Title: A0A480V2R5, 26S proteasome non-ATPase regulatory subunit 6, Sus scrofa

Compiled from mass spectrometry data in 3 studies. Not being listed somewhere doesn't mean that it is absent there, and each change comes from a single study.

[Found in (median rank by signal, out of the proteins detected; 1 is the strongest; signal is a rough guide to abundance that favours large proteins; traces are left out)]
* pituitary gland | #400 of 6400 (1 study)
* sperm | #560 of 1300 (1 study)
* oocytes | #730 of 1700 (1 study)